== Dmel\CG5084 (Uncharacterized protein, isoform A) in Drosophila melanogaster ==

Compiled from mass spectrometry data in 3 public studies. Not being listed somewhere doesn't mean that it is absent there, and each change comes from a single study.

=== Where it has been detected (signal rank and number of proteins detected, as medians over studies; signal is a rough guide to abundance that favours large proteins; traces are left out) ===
midgut [#360 of 2400 (1 study)]
larva [#1900 of 5100 (2 studies, 1600 to 2100)]

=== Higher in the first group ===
fat body of third instar Drosophila melanogaster larvae | POLγ exonuclease-deficient mtDNA mutator vs tamas wild-type control | 3.3× (n=4)
whole third instar Drosophila melanogaster larvae | heterozygous dilp1 mutation vs mtDNA mutator alone | 2.3× (n=4)
whole third instar Drosophila melanogaster larvae | heterozygous tim14 mutation vs mtDNA mutator alone | 2.3× (n=4)

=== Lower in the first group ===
midguts of w1118 Drosophila melanogaster animals | 0 h RPF vs -4 h RPF | 13× (n=4)